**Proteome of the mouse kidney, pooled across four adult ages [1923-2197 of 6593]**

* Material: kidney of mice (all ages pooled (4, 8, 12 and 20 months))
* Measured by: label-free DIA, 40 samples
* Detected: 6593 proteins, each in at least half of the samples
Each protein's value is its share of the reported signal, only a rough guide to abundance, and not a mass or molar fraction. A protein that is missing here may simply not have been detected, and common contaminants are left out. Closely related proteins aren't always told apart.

1923. Snx5, Sorting nexin-5 [Q9D8U8]: 49 ppm
1924. Tmx2, Thioredoxin-related transmembrane protein 2 [Q9D710]: 49 ppm
1925. Palm, Paralemmin-1 [Q9Z0P4]: 49 ppm
1926. Rap1a, Ras-related protein Rap-1A [P62835]: 49 ppm
1927. Commd3, COMM domain-containing protein 3 [Q63829]: 49 ppm
1928. Mcur1, Mitochondrial calcium uniporter regulator 1 [Q9CXD6]: 49 ppm
1929. Ighv1-81, Immunoglobulin heavy variable 1-81 [A0A075B5Y4]: 49 ppm
1930. Map3k3, Mitogen-activated protein kinase kinase kinase 3 [Q61084]: 49 ppm
1931. Plaa, Phospholipase A-2-activating protein [P27612]: 49 ppm
1932. Tom1l2, TOM1-like protein 2 [Q5SRX1]: 49 ppm
1933. Ttn, Titin [A2ASS6]: 49 ppm
1934. Abhd16a, Phosphatidylserine lipase ABHD16A [Q9Z1Q2]: 49 ppm
1935. Hspa4l, Heat shock 70 kDa protein 4L [P48722]: 49 ppm
1936. Aqp3, Aquaporin-3 [Q8R2N1]: 49 ppm
1937. Fkbp5, Peptidyl-prolyl cis-trans isomerase FKBP5 [Q64378]: 49 ppm
1938. Ptpa, Serine/threonine-protein phosphatase 2A activator [P58389]: 49 ppm
1939. Iba57, Iron-sulfur cluster assembly factor IBA57, mitochondrial [Q8CAK1]: 49 ppm
1940. Smim24, Small integral membrane protein 24 [Q0VG18]: 49 ppm
1941. Nek7, Serine/threonine-protein kinase Nek7 [Q9ES74]: 49 ppm
1942. Stt3b, Dolichyl-diphosphooligosaccharide--protein glycosyltransferase subunit STT3B [Q3TDQ1]: 49 ppm
1943. Serpina1d, Alpha-1-antitrypsin 1-4 [Q00897]: 48 ppm
1944. Plxnb2, Plexin-B2 [B2RXS4]: 48 ppm
1945. Ptbp3, Polypyrimidine tract-binding protein 3 [Q8BHD7]: 48 ppm
1946. Bcl2l13, Bcl-2-like protein 13 [P59017]: 48 ppm
1947. Ppil1, Peptidyl-prolyl cis-trans isomerase-like 1 [Q9D0W5]: 48 ppm
1948. Snx4, Sorting nexin-4 [Q91YJ2]: 48 ppm
1949. Rtn4, Reticulon-4 [Q99P72]: 48 ppm
1950. Cutc, Copper homeostasis protein cutC homolog [Q9D8X1]: 48 ppm
1951. Rcn2, Reticulocalbin-2 [Q8BP92]: 48 ppm
1952. Mettl7a2, Methyltransferase-like 7A3 [G3X9G9]: 48 ppm
1953. Mri1, Methylthioribose-1-phosphate isomerase [Q9CQT1]: 48 ppm
1954. Fgb, Fibrinogen beta chain [Q8K0E8]: 48 ppm
1955. Snap47, Synaptosomal-associated protein 47 [Q8R570]: 48 ppm
1956. Isca2, Iron-sulfur cluster assembly 2 homolog, mitochondrial [Q9DCB8]: 48 ppm
1957. Mt1, Metallothionein-1 [P02802]: 48 ppm
1958. Derl1, Derlin-1 [Q99J56]: 48 ppm
1959. Ush1c, Harmonin [Q9ES64]: 48 ppm
1960. Commd8, COMM domain-containing protein 8 [Q9CZG3]: 48 ppm
1961. Spink1, Serine protease inhibitor Kazal-type 1 [P09036]: 48 ppm
1962. Cr1l, Complement component receptor 1-like protein [Q64735]: 48 ppm
1963. Abcc2, ATP-binding cassette sub-family C member 2 [Q8VI47]: 48 ppm
1964. Bola3, BolA-like protein 3 [Q8CEI1]: 47 ppm
1965. Slc25a22, Mitochondrial glutamate carrier 1 [Q9D6M3]: 47 ppm
1966. Hnrnpll, Heterogeneous nuclear ribonucleoprotein L-like [Q921F4]: 47 ppm
1967. Chchd7, Coiled-coil-helix-coiled-coil-helix domain-containing protein 7 [Q8K2Q5]: 47 ppm
1968. Pgrmc2, Membrane-associated progesterone receptor component 2 [Q80UU9]: 47 ppm
1969. Cpne1, Copine-1 [Q8C166]: 47 ppm
1970. Sft2d2, Vesicle transport protein SFT2B [Q8VD57]: 47 ppm
1971. Cox17, Cytochrome c oxidase copper chaperone [P56394]: 47 ppm
1972. S100a10, Protein S100-A10 [P08207]: 47 ppm
1973. Rbp4, Retinol-binding protein 4 [Q00724]: 47 ppm
1974. Srsf5, Serine/arginine-rich splicing factor 5 [O35326]: 47 ppm
1975. Cacybp, Calcyclin-binding protein [Q9CXW3]: 47 ppm
1976. Snrpa1, U2 small nuclear ribonucleoprotein A' [P57784]: 47 ppm
1977. Mrps22, Small ribosomal subunit protein mS22 [Q9CXW2]: 47 ppm
1978. Mrpl17, Large ribosomal subunit protein bL17m [Q9D8P4]: 47 ppm
1979. Npepl1, Probable aminopeptidase NPEPL1 [Q6NSR8]: 47 ppm
1980. Eif2b3, Eukaryotic translation initiation factor 2B, subunit 3 [B1AUN2]: 47 ppm
1981. Nmnat3, Nicotinamide/nicotinic acid mononucleotide adenylyltransferase 3 [Q99JR6]: 47 ppm
1982. Yes1, Tyrosine-protein kinase Yes [Q04736]: 47 ppm
1983. Map4, Microtubule-associated protein 4 [P27546]: 47 ppm
1984. Dek, Protein DEK [Q7TNV0]: 46 ppm
1985. Osbp, Oxysterol-binding protein 1 [Q3B7Z2]: 46 ppm
1986. Pcyt1a, Choline-phosphate cytidylyltransferase A [P49586]: 46 ppm
1987. Gal3st4, Galactose-3-O-sulfotransferase 4 [E9Q7N6]: 46 ppm
1988. Fhit, Bis(5'-adenosyl)-triphosphatase [O89106]: 46 ppm
1989. Spcs3, Signal peptidase complex subunit 3 [Q6ZWQ7]: 46 ppm
1990. Capza1, F-actin-capping protein subunit alpha-1 [P47753]: 46 ppm
1991. Gnpnat1, Glucosamine 6-phosphate N-acetyltransferase [Q9JK38]: 46 ppm
1992. Samd9l, Sterile alpha motif domain-containing protein 9-like [Q69Z37]: 46 ppm
1993. Abce1, ATP-binding cassette sub-family E member 1 [P61222]: 46 ppm
1994. Myo18a, Unconventional myosin-XVIIIa [Q9JMH9]: 46 ppm
1995. Pfdn5, Prefoldin subunit 5 [Q9WU28]: 46 ppm
1996. Mrpl22, Large ribosomal subunit protein uL22m [Q8BU88]: 46 ppm
1997. Eif4g2, Eukaryotic translation initiation factor 4 gamma 2 [Q62448]: 46 ppm
1998. Ntn4, Netrin-4 [Q9JI33]: 46 ppm
1999. Tpp2, Tripeptidyl-peptidase 2 [Q64514]: 46 ppm
2000. Met, Hepatocyte growth factor receptor [P16056]: 46 ppm
2001. Pdpr, Pyruvate dehydrogenase phosphatase regulatory subunit, mitochondrial [Q7TSQ8]: 46 ppm
2002. Timm44, Mitochondrial import inner membrane translocase subunit TIM44 [O35857]: 46 ppm
2003. Vars1, Valine--tRNA ligase [Q9Z1Q9]: 46 ppm
2004. Bclaf1, Bcl-2-associated transcription factor 1 [Q8K019]: 46 ppm
2005. Dpysl3, Dihydropyrimidinase-related protein 3 [Q62188]: 46 ppm
2006. Endog, Endonuclease G, mitochondrial [O08600]: 45 ppm
2007. Selenom, Selenoprotein M [Q8VHC3]: 45 ppm
2008. Synj2bp, Synaptojanin-2-binding protein [Q9D6K5]: 45 ppm
2009. Tnpo1, Transportin-1 [Q8BFY9]: 45 ppm
2010. Sbds, Ribosome maturation protein SBDS [P70122]: 45 ppm
2011. Ilf3, Interleukin enhancer-binding factor 3 [Q9Z1X4]: 45 ppm
2012. Cd2ap, CD2-associated protein [Q9JLQ0]: 45 ppm
2013. Dnajc19, Mitochondrial import inner membrane translocase subunit TIM14 [Q9CQV7]: 45 ppm
2014. Kctd12, BTB/POZ domain-containing protein KCTD12 [Q6WVG3]: 45 ppm
2015. Parpbp, PCNA-interacting partner [Q6IRT3]: 45 ppm
2016. Ivns1abp, Influenza virus NS1A-binding protein homolog [Q920Q8]: 45 ppm
2017. Fmo4, Dimethylaniline monooxygenase [N-oxide-forming] 4 [Q8VHG0]: 45 ppm
2018. Impdh2, Inosine-5'-monophosphate dehydrogenase 2 [P24547]: 45 ppm
2019. QNG1, Queuosine 5'-phosphate N-glycosylase/hydrolase [G3X8U3]: 45 ppm
2020. Ppt1, Palmitoyl-protein thioesterase 1 [O88531]: 45 ppm
2021. Cst3, Cystatin-C [P21460]: 45 ppm
2022. Coro7, Coronin-7 [Q9D2V7]: 45 ppm
2023. Rad23a, UV excision repair protein RAD23 homolog A [P54726]: 45 ppm
2024. Mrps28, Small ribosomal subunit protein bS1m [Q9CY16]: 45 ppm
2025. Ighv1-42, Immunoglobulin heavy variable V1-42 [A0A075B5V6]: 45 ppm
2026. Nptn, Neuroplastin [P97300]: 45 ppm
2027. Chmp1a, Charged multivesicular body protein 1a [Q921W0]: 45 ppm
2028. Tm9sf4, Transmembrane 9 superfamily member 4 [Q8BH24]: 45 ppm
2029. Usp9x, Ubiquitin carboxyl-terminal hydrolase 9X [P70398]: 45 ppm
2030. Atl3, Atlastin-3 [Q91YH5]: 45 ppm
2031. Coa7, Cytochrome c oxidase assembly factor 7 [Q921H9]: 45 ppm
2032. Ppp1cc, Serine/threonine-protein phosphatase PP1-gamma catalytic subunit [P63087]: 45 ppm
2033. Atp1a4, Sodium/potassium-transporting ATPase subunit alpha-4 [Q9WV27]: 45 ppm
2034. Oxsm, 3-oxoacyl-[acyl-carrier-protein] synthase, mitochondrial [Q9D404]: 45 ppm
2035. Mrpl16, Large ribosomal subunit protein uL16m [Q99N93]: 45 ppm
2036. Slc35a4, Probable UDP-sugar transporter protein SLC35A4 [A0A087WQH8]: 45 ppm
2037. Cops2, COP9 signalosome complex subunit 2 [P61202]: 45 ppm
2038. Srrm1, Serine/arginine repetitive matrix protein 1 [Q52KI8]: 45 ppm
2039. Cox20, Cytochrome c oxidase assembly protein COX20, mitochondrial [Q9D7J4]: 44 ppm
2040. Ppp2r2a, Serine/threonine-protein phosphatase 2A 55 kDa regulatory subunit B alpha isoform [Q6P1F6]: 44 ppm
2041. Fbln1, Fibulin-1 [Q08879]: 44 ppm
2042. Cavin1, Caveolae-associated protein 1 [O54724]: 44 ppm
2043. Ambp, Protein AMBP [Q07456]: 44 ppm
2044. Mrpl43, Large ribosomal subunit protein mL43 [Q99N89]: 44 ppm
2045. Ppid, Peptidyl-prolyl cis-trans isomerase D [Q9CR16]: 44 ppm
2046. Prpsap2, Phosphoribosyl pyrophosphate synthase-associated protein 2 [Q8R574]: 44 ppm
2047. Ugt2b38, UDP glucuronosyltransferase 2 family, polypeptide B38 [Q91WH2]: 44 ppm, seen in 26 of 40
2048. Fbp2, Fructose-1,6-bisphosphatase isozyme 2 [P70695]: 44 ppm
2049. Acss3, Acyl-CoA synthetase short-chain family member 3, mitochondrial [Q14DH7]: 44 ppm
2050. Csde1, Cold shock domain-containing protein E1 [Q91W50]: 44 ppm
2051. Rheb, GTP-binding protein Rheb [Q921J2]: 44 ppm
2052. Gc, Vitamin D-binding protein [P21614]: 44 ppm
2053. Ube2k, Ubiquitin-conjugating enzyme E2 K [P61087]: 44 ppm
2054. Faf2, FAS-associated factor 2 [Q3TDN2]: 44 ppm
2055. Aup1, Lipid droplet-regulating VLDL assembly factor AUP1 [P70295]: 44 ppm
2056. Nat8f5, Probable N-acetyltransferase family 8 member 5 [Q9QXS8]: 44 ppm, seen in 39 of 40
2057. Afdn, Afadin [Q9QZQ1]: 44 ppm
2058. Magoh/Magohb, Protein mago nashi homolog [P61327]: 44 ppm
2059. Tmem70, Transmembrane protein 70, mitochondrial [Q921N7]: 44 ppm
2060. Cyp4a12a, Cytochrome P450 4A12A [Q91WL5]: 44 ppm, seen in 34 of 40
2061. Hebp1, Heme-binding protein 1 [Q9R257]: 44 ppm
2062. Ighg3, Immunoglobulin heavy constant gamma 3 [A0A075B5P5]: 44 ppm
2063. Pithd1, PITH domain-containing protein 1 [Q8BWR2]: 44 ppm
2064. App, Amyloid-beta precursor protein [P12023]: 44 ppm
2065. Trappc4, Trafficking protein particle complex subunit 4 [Q9ES56]: 43 ppm
2066. Numa1, Nuclear mitotic apparatus protein 1 [E9Q7G0]: 43 ppm
2067. Napg, Gamma-soluble NSF attachment protein [Q9CWZ7]: 43 ppm
2068. Cnn1, Calponin-1 [Q08091]: 43 ppm
2069. Actl6a, Actin-like protein 6A [Q9Z2N8]: 43 ppm
2070. Scd1, Acyl-CoA desaturase 1 [P13516]: 43 ppm
2071. Samhd1, Deoxynucleoside triphosphate triphosphohydrolase SAMHD1 [Q60710]: 43 ppm
2072. Lgals3, Galectin-3 [P16110]: 43 ppm
2073. Nop56, Nucleolar protein 56 [Q9D6Z1]: 43 ppm
2074. Scfd1, Sec1 family domain-containing protein 1 [Q8BRF7]: 43 ppm
2075. F11r, Junctional adhesion molecule A [O88792]: 43 ppm
2076. Iars1, Isoleucine--tRNA ligase, cytoplasmic [Q8BU30]: 43 ppm
2077. Gnaq, Guanine nucleotide-binding protein G(q) subunit alpha [P21279]: 43 ppm
2078. Eif5, Eukaryotic translation initiation factor 5 [P59325]: 43 ppm
2079. Ppp5c, Serine/threonine-protein phosphatase 5 [Q60676]: 43 ppm
2080. Sco1, Protein SCO1 homolog, mitochondrial [Q5SUC9]: 43 ppm
2081. Hspa12a, Heat shock 70 kDa protein 12A [Q8K0U4]: 43 ppm
2082. Nckap1, Nck-associated protein 1 [P28660]: 43 ppm
2083. Alg5, Dolichyl-phosphate beta-glucosyltransferase [Q9DB25]: 43 ppm
2084. Slc17a1, Sodium-dependent phosphate transport protein 1 [Q61983]: 43 ppm
2085. Kpna6, Importin subunit alpha-7 [O35345]: 43 ppm
2086. Slc44a2, Choline transporter-like protein 2 [Q8BY89]: 43 ppm
2087. Mgam, Maltase-glucoamylase [A0A571BF69]: 43 ppm
2088. Mbnl2, Muscleblind-like protein 2 [Q8C181]: 43 ppm
2089. Rufy3, Protein RUFY3 [Q9D394]: 43 ppm
2090. Usp14, Ubiquitin carboxyl-terminal hydrolase 14 [Q9JMA1]: 43 ppm
2091. Cops8, COP9 signalosome complex subunit 8 [Q8VBV7]: 43 ppm
2092. Ruvbl1, RuvB-like 1 [P60122]: 43 ppm
2093. Cept1, Choline/ethanolaminephosphotransferase 1 [Q8BGS7]: 43 ppm
2094. Rab34, Ras-related protein Rab-34 [Q64008]: 43 ppm
2095. Lamtor4, Ragulator complex protein LAMTOR4 [Q8CF66]: 43 ppm
2096. Ces1c, Carboxylesterase 1C [P23953]: 43 ppm
2097. U2af2, Splicing factor U2AF 65 kDa subunit [P26369]: 43 ppm
2098. Psmd9, 26S proteasome non-ATPase regulatory subunit 9 [Q9CR00]: 42 ppm
2099. Ap1s1, AP-1 complex subunit sigma-1A [P61967]: 42 ppm
2100. Tsn, Translin [Q62348]: 42 ppm
2101. Emc1, ER membrane protein complex subunit 1 [Q8C7X2]: 42 ppm
2102. Clcnkb, Chloride channel protein ClC-Kb [Q9WUB6]: 42 ppm
2103. Dap3, Small ribosomal subunit protein mS29 [Q9ER88]: 42 ppm
2104. Paip1, Polyadenylate-binding protein-interacting protein 1 [Q8VE62]: 42 ppm
2105. Magt1, Dolichyl-diphosphooligosaccharide--protein glycosyltransferase subunit MAGT1 [Q9CQY5]: 42 ppm
2106. Srsf4, Serine/arginine-rich splicing factor 4 [Q8VE97]: 42 ppm
2107. Sigirr, Single Ig IL-1-related receptor [Q9JLZ8]: 42 ppm
2108. Tha1, L-threonine aldolase [Q6XPS7]: 42 ppm
2109. Bola2, BolA-like protein 2 [Q8BGS2]: 42 ppm
2110. Pkp4, Plakophilin-4 [Q68FH0]: 42 ppm
2111. Manf, Mesencephalic astrocyte-derived neurotrophic factor [Q9CXI5]: 42 ppm
2112. Iqgap2, Ras GTPase-activating-like protein IQGAP2 [Q3UQ44]: 42 ppm
2113. Pctp, Phosphatidylcholine transfer protein [P53808]: 42 ppm
2114. Sf3b1, Splicing factor 3B subunit 1 [Q99NB9]: 42 ppm
2115. Smim20, Small integral membrane protein 20 [D3Z7Q2]: 42 ppm
2116. Txndc5, Thioredoxin domain-containing protein 5 [Q91W90]: 42 ppm
2117. Cp, Ceruloplasmin [Q61147]: 42 ppm
2118. Hsd3b4, NADPH-dependent 3-keto-steroid reductase Hsd3b4 [Q61767]: 42 ppm
2119. Gfm2, Ribosome-releasing factor 2, mitochondrial [Q8R2Q4]: 42 ppm
2120. Hnrnpul1, Heterogeneous nuclear ribonucleoprotein U-like protein 1 [Q8VDM6]: 42 ppm
2121. Ptprf, Receptor-type tyrosine-protein phosphatase F [A2A8L5]: 42 ppm
2122. Prmt5, Protein arginine N-methyltransferase 5 [Q8CIG8]: 42 ppm
2123. Isoc2b, Isochorismatase domain-containing protein 2B [Q9DCC7]: 42 ppm
2124. Kng1, Kininogen-1 [O08677]: 42 ppm
2125. Cse1l, Exportin-2 [Q9ERK4]: 42 ppm
2126. Gbe1, 1,4-alpha-glucan-branching enzyme [Q9D6Y9]: 42 ppm
2127. Ccdc47, PAT complex subunit CCDC47 [Q9D024]: 41 ppm
2128. Slc44a4, Choline transporter-like protein 4 [Q91VA1]: 41 ppm
2129. Lsm8, U6 snRNA-associated Sm-like protein LSm8 [Q6ZWM4]: 41 ppm
2130. Abraxas2, BRISC complex subunit Abraxas 2 [Q3TCJ1]: 41 ppm
2131. Krt19, Keratin, type I cytoskeletal 19 [P19001]: 41 ppm
2132. Cask, Peripheral plasma membrane protein CASK [O70589]: 41 ppm
2133. Nudt8, Mitochondrial coenzyme A diphosphatase NUDT8 [Q9CR24]: 41 ppm
2134. Atp6v0a1, V-type proton ATPase 116 kDa subunit a 1 [Q9Z1G4]: 41 ppm
2135. Ndufaf4, NADH dehydrogenase [ubiquinone] 1 alpha subcomplex assembly factor 4 [Q9D1H6]: 41 ppm
2136. Tmem135, Transmembrane protein 135 [Q9CYV5]: 41 ppm
2137. Cmc1, COX assembly mitochondrial protein homolog [Q9CPZ8]: 41 ppm
2138. Pfas, Phosphoribosylformylglycinamidine synthase [Q5SUR0]: 41 ppm
2139. Ubqln1, Ubiquilin-1 [Q8R317]: 41 ppm
2140. Eif3k, Eukaryotic translation initiation factor 3 subunit K [Q9DBZ5]: 41 ppm
2141. Prorsd1, Prolyl-tRNA synthetase associated domain-containing protein 1 [Q9D820]: 41 ppm
2142. Gns, N-acetylglucosamine-6-sulfatase [Q8BFR4]: 41 ppm
2143. Nudt21, Cleavage and polyadenylation specificity factor subunit 5 [Q9CQF3]: 41 ppm
2144. Mrps23, Small ribosomal subunit protein mS23 [Q8VE22]: 41 ppm
2145. Rdh13, Retinol dehydrogenase 13 [Q8CEE7]: 41 ppm
2146. Tspan9, Tetraspanin-9 [Q8BJU2]: 41 ppm
2147. Cpsf6, Cleavage and polyadenylation specificity factor subunit 6 [Q6NVF9]: 41 ppm
2148. Nipsnap3b, Protein NipSnap homolog 3B [Q9CQE1]: 41 ppm
2149. Arl1, ADP-ribosylation factor-like protein 1 [P61211]: 41 ppm
2150. Pdxdc1, Pyridoxal-dependent decarboxylase domain-containing protein 1 [Q99K01]: 41 ppm
2151. Surf1, Surfeit locus protein 1 [P09925]: 41 ppm
2152. Pawr, PRKC apoptosis WT1 regulator protein [Q925B0]: 41 ppm
2153. Anks4b, Ankyrin repeat and SAM domain-containing protein 4B [Q8K3X6]: 41 ppm
2154. Smim26, Gene model 561, (NCBI) [Q3V460]: 41 ppm
2155. Pafah1b3, Platelet-activating factor acetylhydrolase IB subunit alpha1 [Q61205]: 41 ppm
2156. Clpx, ATP-dependent clpX-like chaperone, mitochondrial [Q9JHS4]: 41 ppm
2157. Eif3f, Eukaryotic translation initiation factor 3 subunit F [Q9DCH4]: 41 ppm
2158. Cd200, OX-2 membrane glycoprotein [O54901]: 41 ppm
2159. Gm56451, Predicted gene, 56451 [A0A338P6I9]: 40 ppm
2160. Lsm3, U6 snRNA-associated Sm-like protein LSm3 [P62311]: 40 ppm
2161. Bckdk, Branched-chain alpha-ketoacid dehydrogenase kinase [O55028]: 40 ppm
2162. Mrps6, Small ribosomal subunit protein bS6m [P58064]: 40 ppm
2163. Epb41l2, Band 4.1-like protein 2 [O70318]: 40 ppm
2164. Ube2z, Ubiquitin-conjugating enzyme E2 Z [Q3UE37]: 40 ppm
2165. Egfr, Epidermal growth factor receptor [Q01279]: 40 ppm
2166. Srp68, Signal recognition particle subunit SRP68 [Q8BMA6]: 40 ppm
2167. Serhl, Serine hydrolase-like protein [Q9EPB5]: 40 ppm
2168. Agpat1, 1-acyl-sn-glycerol-3-phosphate acyltransferase alpha [O35083]: 40 ppm
2169. Oard1, ADP-ribose glycohydrolase OARD1 [Q8R5F3]: 40 ppm
2170. Cyb5r1, NADH-cytochrome b5 reductase 1 [Q9DB73]: 40 ppm
2171. Snx27, Sorting nexin-27 [Q3UHD6]: 40 ppm
2172. Mfsd4b1, Sodium-dependent glucose transporter 1A [Q8VCV9]: 40 ppm
2173. Cgnl1, Cingulin-like protein 1 [Q6AW69]: 40 ppm
2174. Cfh, Complement factor H [P06909]: 40 ppm
2175. Sec11a, Signal peptidase complex catalytic subunit SEC11A [Q9R0P6]: 40 ppm
2176. Ndufaf1, Complex I intermediate-associated protein 30, mitochondrial [Q9CWX2]: 40 ppm
2177. Arg2, Arginase-2, mitochondrial [O08691]: 40 ppm
2178. Lmf2, Lipase maturation factor 2 [Q8C3X8]: 40 ppm
2179. Flot1, Flotillin-1 [O08917]: 39 ppm
2180. Myh10, Myosin-10 [Q61879]: 39 ppm
2181. Tango2, Transport and Golgi organization 2 homolog [P54797]: 39 ppm
2182. Ostf1, Osteoclast-stimulating factor 1 [Q62422]: 39 ppm
2183. Poldip2, Polymerase delta-interacting protein 2 [Q91VA6]: 39 ppm
2184. Ostc, Oligosaccharyltransferase complex subunit OSTC [Q78XF5]: 39 ppm
2185. Mrpl55, Large ribosomal subunit protein mL55 [Q9CZ83]: 39 ppm
2186. Pdk1, [Pyruvate dehydrogenase (acetyl-transferring)] kinase isozyme 1, mitochondrial [Q8BFP9]: 39 ppm
2187. Arfgef2, Brefeldin A-inhibited guanine nucleotide-exchange protein 2 [A2A5R2]: 39 ppm
2188. Hdhd2, Haloacid dehalogenase-like hydrolase domain-containing protein 2 [Q3UGR5]: 39 ppm
2189. Igha, Immunoglobulin heavy constant alpha [A0A075B6A3]: 39 ppm
2190. Hexa, Beta-hexosaminidase subunit alpha [P29416]: 39 ppm
2191. Mrpl27, Large ribosomal subunit protein bL27m [Q99N92]: 39 ppm
2192. Palld, Palladin [Q9ET54]: 39 ppm
2193. Cul1, Cullin-1 [Q9WTX6]: 39 ppm
2194. Nt5e, 5'-nucleotidase [Q61503]: 39 ppm
2195. Bcat1, Branched-chain-amino-acid aminotransferase, cytosolic [P24288]: 39 ppm
2196. Tsc22d1, TSC22 domain family protein 1 [P62500]: 39 ppm
2197. Msmo1, Methylsterol monooxygenase 1 [Q9CRA4]: 39 ppm